## Oryza sativa Os01g0978100 (Cysteine synthase)

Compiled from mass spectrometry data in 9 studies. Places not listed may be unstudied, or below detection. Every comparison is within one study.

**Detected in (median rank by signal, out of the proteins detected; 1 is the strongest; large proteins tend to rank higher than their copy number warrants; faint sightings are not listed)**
seedling; rank 33 of 4200 (1 study)
leaf; rank 73 of 6800 (6 studies, 45 to 160)
shoot (Oryza sativa with Rhizoctonia solani); rank 82 of 4300 (1 study)
shoot; rank 85 of 4300 (1 study)
leaf (Oryza sativa with Schizotetranychus oryzae); rank 43 of 510 (1 study)
cultured cells; rank 760 of 1900 (1 study)
seed; rank 2000 of 6000 (1 study)

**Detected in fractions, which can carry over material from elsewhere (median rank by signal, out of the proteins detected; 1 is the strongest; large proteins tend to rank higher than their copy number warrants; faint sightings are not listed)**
shoot, extracellular vesicles; rank 900 of 3900 (1 study)

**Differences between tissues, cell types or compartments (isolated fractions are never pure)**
Oryza sativa; seed vs leaf: 13x lower (n=3)